## PF3D7_0607000 (Eukaryotic translation initiation factor 5B), Plasmodium falciparum [C6KSR8]

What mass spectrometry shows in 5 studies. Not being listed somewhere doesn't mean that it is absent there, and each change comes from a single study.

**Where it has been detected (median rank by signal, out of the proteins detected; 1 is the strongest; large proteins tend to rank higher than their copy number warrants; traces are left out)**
- asexual blood stage (Plasmodium falciparum with Homo sapiens) — rank 480 of 5900 (1 study)
- cultured cells — rank 440 of 3800 (2 studies, 350 to 520)
- gametocytes — rank 530 of 4300 (1 study)
- cultured cells (Plasmodium falciparum with Homo sapiens) — rank 650 of 2500 (1 study)
- stage V gametocytes — rank 1100 of 2300 (1 study)